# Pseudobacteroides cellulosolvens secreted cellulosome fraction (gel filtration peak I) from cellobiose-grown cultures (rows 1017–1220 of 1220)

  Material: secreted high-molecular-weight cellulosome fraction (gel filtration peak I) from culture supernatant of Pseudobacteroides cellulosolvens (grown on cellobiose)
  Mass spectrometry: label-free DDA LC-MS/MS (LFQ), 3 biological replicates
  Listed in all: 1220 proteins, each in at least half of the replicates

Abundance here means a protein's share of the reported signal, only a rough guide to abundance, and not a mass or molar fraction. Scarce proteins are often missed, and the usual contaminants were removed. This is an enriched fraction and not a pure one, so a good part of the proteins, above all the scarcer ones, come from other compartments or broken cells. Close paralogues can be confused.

rank,gene,name,amount (ppm)
1017,Bccel_5667,DNA topoisomerase (ATP-hydrolyzing),12
1018,Bccel_2086,Uncharacterized protein,12
1019,Bccel_4540,Spore coat protein CotH,12
1020,Bccel_0125,4Fe-4S ferredoxin iron-sulfur binding domain-containing protein,12
1021,Bccel_4169,FAD dependent oxidoreductase,12
1022,Bccel_4639,DUF4914 domain-containing protein,12
1023,Bccel_4566,Uncharacterized protein,12
1024,Bccel_2815,Thioredoxin-disulfide reductase,12
1025,Bccel_0456,Dockerin domain-containing protein,12
1026,tgt,Queuine tRNA-ribosyltransferase,12
1027,Bccel_2325,ATPase AAA-2 domain protein,11
1028,Bccel_4011,Endoglucanase,11
1029,Bccel_2543,"6-carboxy-5,6,7,8-tetrahydropterin synthase",11
1030,Bccel_3757,Uncharacterized protein,11
1031,Bccel_5774,N-6 DNA methylase,11
1032,Bccel_3077,Esterase,11
1033,Bccel_5726,S-layer domain-containing protein,11
1034,Bccel_1003,PhoH family protein,11
1035,Bccel_5012,Single-stranded nucleic acid binding R3H domain-containing protein,10
1036,hflX,GTPase HflX,10
1037,prmA,Ribosomal protein L11 methyltransferase,10
1038,Bccel_3381,Beta-lactamase domain protein,10
1039,lepA,Elongation factor 4,10
1040,Bccel_3492,Glycosyl transferase group 1,10
1041,Bccel_3096,"Endo-1,4-beta-xylanase",10
1042,Bccel_3599,Uncharacterized protein,10
1043,Bccel_4883,NUDIX hydrolase,10
1044,Bccel_5747,DUF4280 domain-containing protein,10
1045,Bccel_3728,"Ribonuclease, Rne/Rng family",10
1046,Bccel_0123,Uncharacterized protein,10
1047,Bccel_4534,DNA helicase,9.9
1048,Bccel_3448,RNA-directed DNA polymerase,9.9
1049,Bccel_3925,"Alpha-1,4 glucan phosphorylase",9.9
1050,Bccel_5569,Uncharacterized protein,9.9
1051,Bccel_5319,Amidohydrolase 2,9.9
1052,Bccel_3500,Dihydrofolate reductase region,9.8
1053,Bccel_1332,Amino acid-binding ACT domain-containing protein,9.8
1054,Bccel_4191,Endoglucanase,9.8
1055,Bccel_5256,Thiazole biosynthesis protein ThiH,9.8
1056,Bccel_2930,Phosphate-specific transport system accessory protein PhoU,9.7
1057,Bccel_0229,CopG-like domain-containing protein DNA-binding protein,9.7
1058,Bccel_0304,ATPase associated with various cellular activities AAA_3,9.6
1059,Bccel_1771,"Cellulose 1,4-beta-cellobiosidase",9.6
1060,Bccel_3794,CMP/dCMP deaminase zinc-binding protein,9.5
1061,Bccel_5760,Lipoprotein,9.4
1062,Bccel_1195,Ppx/GppA phosphatase,9.4
1063,Bccel_2723,"ATPase, P-type (Transporting), HAD superfamily, subfamily IC",9.2
1064,Bccel_0381,GCN5-related N-acetyltransferase,9.2
1065,Bccel_1987,Metallophosphoesterase,9.2
1066,Bccel_3312,Long-chain-fatty-acid--CoA ligase,9.1
1067,queE,7-carboxy-7-deazaguanine synthase,9
1068,Bccel_5314,Transglutaminase domain-containing protein,9
1069,Bccel_0294,NUDIX hydrolase,8.8
1070,Bccel_4755,Formylmethanofuran dehydrogenase subunit E region,8.8
1071,Bccel_1455,Serpin domain-containing protein,8.8
1072,Bccel_3449,SWIM-type domain-containing protein,8.8
1073,Bccel_1677,N-acetyltransferase domain-containing protein,8.7
1074,Bccel_0235,DUF5659 domain-containing protein,8.7
1075,Bccel_2588,MazG family protein,8.6
1076,Bccel_5602,Cell wall hydrolase SleB,8.5
1077,Bccel_2477,Type 3a cellulose-binding domain protein,8.4
1078,Bccel_5143,Serine aminopeptidase S33 domain-containing protein,8.4
1079,Bccel_4662,"Transcriptional regulator, TetR family",8.3
1080,Bccel_3171,Copper amine oxidase-like domain-containing protein,8.3
1081,Bccel_0040,ADP-ribosylation/Crystallin J1,8.2
1082,Bccel_3720,4Fe-4S ferredoxin-type domain-containing protein,8.2
1083,Bccel_1749,Uncharacterized protein,8.1
1084,Bccel_4879,Phosphate binding protein,8.1
1085,murD,UDP-N-acetylmuramoylalanine--D-glutamate ligase,8
1086,Bccel_1032,Uncharacterized protein,8
1087,Bccel_5269,Dockerin domain-containing protein,8
1088,dxs,1-deoxy-D-xylulose-5-phosphate synthase,7.8
1089,Bccel_1303,Regulatory protein DeoR,7.8
1090,nusG,Transcription termination/antitermination protein NusG,7.7
1091,sepF,Cell division protein SepF,7.7
1092,Bccel_1287,Prolow-density lipoprotein receptor-related protein 1-like beta-propeller domain-containing protein,7.6
1093,Bccel_2266,Dipeptidylpeptidase IV N-terminal domain-containing protein,7.6
1094,Bccel_1800,Chromosome segregation ATPase-like protein,7.6
1095,Bccel_4845,Fibronectin type III domain protein,7.5
1096,Bccel_5025,ParB-like partition protein,7.3
1097,Bccel_0479,"5-3 exonuclease, resolvase-like domain-containing protein",7.3
1098,mnmG,tRNA uridine 5-carboxymethylaminomethyl modification enzyme MnmG,7.3
1099,Bccel_2801,Alkyl hydroperoxide reductase/ Thiol specific antioxidant/ Mal allergen,7.2
1100,Bccel_0620,Peptidase C14 caspase catalytic subunit p20,7.2
1101,Bccel_4944,ClpP/TepA,7.2
1102,Bccel_4163,von Willebrand factor type A,7.2
1103,Bccel_3930,Peptidase M29 aminopeptidase II,7.2
1104,Bccel_2273,Putative zinc-binding domain containing protein,7.2
1105,Bccel_0662,Cysteine desulfurase family protein,7.2
1106,Bccel_2581,"Proteinase inhibitor I42, chagasin",7.2
1107,Bccel_5668,DNA topoisomerase (ATP-hydrolyzing),7.1
1108,miaB,tRNA-2-methylthio-N(6)-dimethylallyladenosine synthase,7.1
1109,Bccel_4678,DUF4367 domain-containing protein,7.1
1110,Bccel_0728,GTP cyclohydrolase 1 type 2 homolog,7.1
1111,Bccel_5288,DUF1287 domain-containing protein,7
1112,Bccel_3071,SGNH hydrolase-type esterase domain-containing protein,7
1113,grpE,Protein GrpE,6.9
1114,Bccel_4694,Cysteine synthase,6.9
1115,Bccel_0205,PA14 domain protein,6.8
1116,Bccel_2415,"Putative anti-sigma regulatory factor, serine/threonine protein kinase",6.8
1117,Bccel_2379,Thioredoxin-disulfide reductase,6.7
1118,Bccel_5731,Molecular chaperone,6.7
1119,Bccel_0186,Hydrogenase expression/formation protein HypE,6.7
1120,Bccel_2271,Uncharacterized protein,6.7
1121,dxr,1-deoxy-D-xylulose 5-phosphate reductoisomerase,6.7
1122,Bccel_4445,Extracellular solute-binding protein family 1,6.6
1123,deoC,Deoxyribose-phosphate aldolase,6.6
1124,trmFO,Methylenetetrahydrofolate--tRNA-(uracil-5-)-methyltransferase TrmFO,6.6
1125,Bccel_4661,Major facilitator superfamily MFS_1,6.6
1126,prfA,Peptide chain release factor 1,6.5
1127,Bccel_3450,Stress protein,6.5
1128,Bccel_4145,"Transcriptional regulator, PadR-like family",6.4
1129,Bccel_1608,Uncharacterized protein,6.4
1130,Bccel_2265,Thioredoxin,6.3
1131,Bccel_3855,Phosphatidylglycerol lysyltransferase C-terminal domain-containing protein,6.1
1132,Bccel_2354,Cell shape-determining protein MreC,6.1
1133,Bccel_5186,VWFA domain-containing protein,6
1134,Bccel_3721,DUF4364 domain-containing protein,6
1135,Bccel_1103,"Cellulose 1,4-beta-cellobiosidase",6
1136,Bccel_4725,DNA-3-methyladenine glycosylase I,6
1137,Bccel_4935,DUF4367 domain-containing protein,6
1138,Bccel_1246,Copper amine oxidase-like domain-containing protein,5.9
1139,Bccel_3780,Sulfate-transporting ATPase,5.9
1140,Bccel_4575,Protein tyrosine phosphatase,5.8
1141,era,GTPase Era,5.8
1142,Bccel_3331,"Putative heme d1 biosynthesis protein, NirJ1",5.7
1143,cysA,Sulfate/thiosulfate import ATP-binding protein CysA,5.7
1144,Bccel_0565,Nitroreductase,5.6
1145,dapA,4-hydroxy-tetrahydrodipicolinate synthase,5.6
1146,Bccel_0385,Cupin 2 conserved barrel domain protein,5.6
1147,Bccel_4978,Single-stranded DNA-binding protein,5.5
1148,Bccel_0689,Carbohydrate binding family 6,5.5
1149,Bccel_2744,UvrB/UvrC protein,5.4
1150,Bccel_2226,"Lipoprotein LpqB, GerMN domain-containing protein",5.3
1151,Bccel_2234,Beta-ketoacyl-acyl-carrier-protein synthase III,5.1
1152,Bccel_1622,Uncharacterized protein,5.1
1153,Bccel_0797,Uncharacterized protein,5.1
1154,Bccel_3505,Purine nucleoside phosphorylase,5
1155,Bccel_5538,Gylcosyl hydrolase 115 C-terminal domain-containing protein,5
1156,Bccel_1626,DUF6985 domain-containing protein,5
1157,Bccel_2707,Band 7 protein,5
1158,Bccel_1792,"Two component transcriptional regulator, winged helix family",4.9
1159,Bccel_5616,C_GCAxxG_C_C family protein,4.7
1160,Bccel_1341,Uncharacterized protein,4.7
1161,Bccel_1239,Membrane-anchored protein,4.7
1162,ispE,4-diphosphocytidyl-2-C-methyl-D-erythritol kinase,4.6
1163,Bccel_2066,Response regulator receiver protein,4.5
1164,Bccel_1196,Uncharacterized protein,4.4
1165,miaA,tRNA dimethylallyltransferase,4.4
1166,Bccel_2232,Beta-ketoacyl-acyl-carrier-protein synthase I,4.4
1167,Bccel_2233,Acyl carrier protein familyprotein,4.4
1168,Bccel_3762,Riboflavin biosynthesis protein RibD,4.3
1169,Bccel_4017,Uncharacterized protein,4.3
1170,Bccel_0480,DNA polymerase,4.2
1171,Bccel_1727,Laccase domain protein,4
1172,Bccel_2287,Hydrogenase large subunit domain protein,4
1173,Bccel_2627,Carbamoyl-phosphate synthase (glutamine-hydrolyzing),3.9
1174,Bccel_3871,PHP domain protein,3.9
1175,Bccel_5679,Probable transcriptional regulatory protein Bccel_5679,3.9
1176,Bccel_3311,Acyl carrier protein familyprotein,3.8
1177,Bccel_2586,RNA-binding S4 domain protein,3.8
1178,pyrR,Bifunctional protein PyrR,3.7
1179,Bccel_3243,Alcohol dehydrogenase,3.6
1180,Bccel_1403,S-layer domain-containing protein,3.6
1181,Bccel_4738,Flavin reductase domain protein FMN-binding protein,3.5
1182,Bccel_5166,DUF4367 domain-containing protein,3.5
1183,Bccel_3033,SpoVG family protein,3.5
1184,Bccel_0924,DNA polymerase beta domain protein region,3.4
1185,Bccel_2389,Non-canonical purine NTP pyrophosphatase,3.4
1186,Bccel_1481,O-succinylbenzoate--CoA ligase,3.3
1187,Bccel_4740,UPF0251 protein Bccel_4740,3.2
1188,Bccel_4907,Regulatory protein YycH-like domain-containing protein,3.2
1189,Bccel_5276,"Mannan endo-1,4-beta-mannosidase",3.1
1190,Bccel_3931,Oligoendopeptidase F,3.1
1191,Bccel_5880,Uncharacterized protein,3
1192,Bccel_4899,Bacterial Pleckstrin homology domain-containing protein,3
1193,Bccel_3693,Beta-lactamase class A catalytic domain-containing protein,2.9
1194,Bccel_0953,CopG-like domain-containing protein DNA-binding protein,2.9
1195,Bccel_3717,Zinc-ribbon domain containing protein,2.9
1196,hemC,Porphobilinogen deaminase,2.8
1197,Bccel_3818,Tagatose-6-phosphate kinase,2.8
1198,Bccel_5088,NLP/P60 protein,2.8
1199,Bccel_4003,AB hydrolase-1 domain-containing protein,2.7
1200,Bccel_3695,DUF5666 domain-containing protein,2.5
1201,Bccel_0135,Peptidase U32,2.4
1202,Bccel_2628,MGS domain protein,2.2
1203,Bccel_3726,Ribosomal processing cysteine protease Prp,2.1
1204,Bccel_1982,"HAD superfamily (Subfamily IIIA) phosphatase, TIGR01668",2
1205,Bccel_2943,Protein tyrosine phosphatase,2
1206,Bccel_2000,Peptidase S41,2
1207,Bccel_1809,Pyruvate phosphate dikinase PEP/pyruvate-binding protein,1.8
1208,Bccel_1688,Long-chain-fatty-acid--CoA ligase,1.6
1209,Bccel_2128,Extracellular solute-binding protein family 1,1.5
1210,Bccel_4148,PBP domain containing protein,1.4
1211,Bccel_4457,Heat shock protein 70,1.4
1212,Bccel_2084,"Antibiotic resistance transcriptional regulator, MerR family",1.4
1213,Bccel_2869,Pentapeptide repeat protein,1.4
1214,Bccel_0486,Type 3a cellulose-binding domain protein,1.3
1215,Bccel_3597,Uncharacterized protein,1.3
1216,Bccel_1038,Uncharacterized protein,1.2
1217,Bccel_3159,Deoxyguanosinetriphosphate triphosphohydrolase-like protein,0.9
1218,aroQ,3-dehydroquinate dehydratase,0.8
1219,Bccel_5742,Heat shock protein DnaJ domain protein,0.53
1220,Bccel_1764,Ankyrin repeat-containing domain-containing protein,0.44